**SLA1 – Actin cytoskeleton-regulatory complex protein SLA1 in Saccharomyces cerevisiae**

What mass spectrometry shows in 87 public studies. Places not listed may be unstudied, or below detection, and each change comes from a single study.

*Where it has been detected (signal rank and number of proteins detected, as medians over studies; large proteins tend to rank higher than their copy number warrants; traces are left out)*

* colonies: #640 of 2500 (1 study)
* cultured cells: #880 of 3200 (77 studies, middle half 650 to 1000)
* meiotic cells: #1300 of 2600 (1 study)

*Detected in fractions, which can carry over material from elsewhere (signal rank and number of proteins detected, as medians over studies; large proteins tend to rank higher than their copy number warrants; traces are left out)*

* cultured cells, ER membranes, Rtn1 immunoisolation: #180 of 1600 (1 study)
* cultured cells, vacuoles: #260 of 2000 (1 study)
* cultured cells, crude membranes: #420 of 3500 (1 study)
* cultured cells, 78,000 g pellet: #600 of 2800 (1 study)
* cultured cells, soluble fraction: #590 of 2700 (2 studies, 440 to 740)
* cultured cells, chromatin: #800 of 4300 (2 studies, 740 to 870)
* cultured cells, insoluble fraction: #690 of 3000 (2 studies, 620 to 770)
* cultured cells, 12,000 g pellet: #1100 of 3600 (1 study)

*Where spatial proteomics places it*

* actin-associated: yeast cells
* actin cytoskeleton: yeast cells

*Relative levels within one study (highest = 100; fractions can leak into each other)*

* fractions of cultured cells: ER membranes, Rtn1 immunoisolation 100, crude membranes 25, whole 17, carbonate-washed membranes 9
* fractions of cultured cells: 50 kDa filter retentate 100, 30 kDa filter retentate 97, 100 kDa filter retentate 49
* fractions of cultured cells: 78,000 g pellet 100, cytosol 66, 12,000 g pellet 59, 6,000 g pellet 57, down to 3,000 g pellet 50

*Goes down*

* chromatin fraction of alpha-factor G1-arrested Saccharomyces cerevisiae cells; Zeocin vs untreated, in wild-type cells: 1.5-fold (n=3)
* Saccharomyces cerevisiae cells; 42 °C for 60 min vs 25 °C, Hsf1-depleted Msn2/4-deleted cells: 2.2-fold (n=3)
* Saccharomyces cerevisiae cells; Hsf1 depletion with Msn2/Msn4 deletion vs wild type, at 37 °C for 60 min: 1.5-fold (n=3)

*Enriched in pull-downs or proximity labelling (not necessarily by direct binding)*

* anti-GFP pull-downs from rapamycin-treated Saccharomyces cerevisiae cells; eGFP-Atg8 pull-down vs untagged control: 2.5-fold (n=4)

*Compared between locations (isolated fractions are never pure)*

* Saccharomyces cerevisiae cells expressing Elo3 bait grown in SCD complete medium; Elo3-isolated ER membranes vs whole cell lysate: 1.6-fold lower (n=3)
* Saccharomyces cerevisiae cells expressing Rtn1 bait grown in SCD complete medium; Rtn1-isolated ER membranes vs whole cell lysate: 1.5-fold lower (n=3)

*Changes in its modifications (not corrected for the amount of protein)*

* S340 phosphorylation (P32790): Saccharomyces cerevisiae BY4741 cells; starvation vs exponential growth: 14-fold higher (n=2)
* S424 phosphorylation (P32790): Saccharomyces cerevisiae BY4741 cells; starvation vs exponential growth: 11-fold higher (n=2)
* S437 phosphorylation (P32790): Saccharomyces cerevisiae cells grown in SD medium; heat shock vs exponential growth, both untreated: 4.1-fold lower (n=3)
* S449 phosphorylation (P32790): Saccharomyces cerevisiae cells grown in synthetic dextrose complete medium; rapamycin for 1 h vs untreated, in npr1 deletion cells: 1.6-fold lower (n=3)
* S449 phosphorylation (P32790): Saccharomyces cerevisiae cells grown in SD medium; heat shock vs exponential growth, both untreated: 2.4-fold higher (n=3)
* S449 phosphorylation (P32790): Saccharomyces cerevisiae BY4741 cells; starvation vs exponential growth: 3.8-fold lower (n=2)
* S454 phosphorylation (P32790): Saccharomyces cerevisiae cells grown in SD medium; 8 days of starvation vs exponential growth, both untreated: quantified only in exponential untreated (n=3)
* S454 phosphorylation (P32790): Saccharomyces cerevisiae BY4741 cells; starvation vs exponential growth: 12-fold lower (n=2)
* S486 phosphorylation (P32790): Saccharomyces cerevisiae cells grown in SD medium; 8 days of starvation vs exponential growth, both untreated: 9.4-fold lower (n=3)
* S486 phosphorylation (P32790): Saccharomyces cerevisiae cells grown in SD medium; heat shock vs exponential growth, both untreated: 8.8-fold lower (n=3)
* S486 phosphorylation (P32790): Saccharomyces cerevisiae BY4741 cells; starvation vs exponential growth: 3.8-fold lower (n=2)
* S799 phosphorylation (P32790): Saccharomyces cerevisiae BY4741 cells; starvation vs exponential growth: 4.6-fold higher (n=2)
* T1075 phosphorylation (P32790): Saccharomyces cerevisiae BY4741 cells; starvation vs exponential growth: 3.5-fold higher (n=2)
* T1084 phosphorylation (P32790): Saccharomyces cerevisiae BY4741 cells; starvation vs exponential growth: 9.8-fold higher (n=2)
* T435 phosphorylation (P32790): Saccharomyces cerevisiae wild-type cells grown in synthetic dextrose complete medium; nitrogen starvation vs exponential growth, wild type: 1.7-fold lower (n=6)
* T488 phosphorylation (P32790): Saccharomyces cerevisiae BY4741 cells; starvation vs exponential growth: 4.7-fold lower (n=2)
* T818 phosphorylation (P32790): Saccharomyces cerevisiae cells grown in synthetic dextrose complete medium; rim15 deletion vs wild type, both treated with rapamycin for 1 h: 3.3-fold lower (n=3)
* T818 phosphorylation (P32790): Saccharomyces cerevisiae cells grown in synthetic dextrose complete medium; rapamycin for 1 h vs untreated, in npr1 deletion cells: 1.5-fold higher (n=3)
* T818 phosphorylation (P32790): Saccharomyces cerevisiae cells grown in SD medium; 8 days of starvation vs exponential growth, both untreated: 6.9-fold higher (n=3)
* T818 phosphorylation (P32790): Saccharomyces cerevisiae wild-type cells grown in synthetic dextrose complete medium; nitrogen starvation vs exponential growth, wild type: 1.6-fold lower (n=6)
* T818 phosphorylation (P32790): Saccharomyces cerevisiae BY4741 cells; starvation vs exponential growth: 2-fold higher (n=2)
* T887 phosphorylation (P32790): Saccharomyces cerevisiae BY4741 cells; starvation vs exponential growth: 3-fold higher (n=2)
* T904 phosphorylation (P32790): Saccharomyces cerevisiae BY4741 cells; starvation vs exponential growth: 3.6-fold higher (n=2)
* T945 phosphorylation (P32790): Saccharomyces cerevisiae BY4741 cells; starvation vs exponential growth: 3-fold higher (n=2)
* T984 phosphorylation (P32790): Saccharomyces cerevisiae BY4741 cells; starvation vs exponential growth: 1.9-fold higher (n=2)
* T993 phosphorylation (P32790): Saccharomyces cerevisiae cells grown in SD medium; 8 days of starvation vs exponential growth, both untreated: 1.6-fold higher (n=3)
* T993 phosphorylation (P32790): Saccharomyces cerevisiae BY4741 cells; starvation vs exponential growth: 1.8-fold higher (n=2)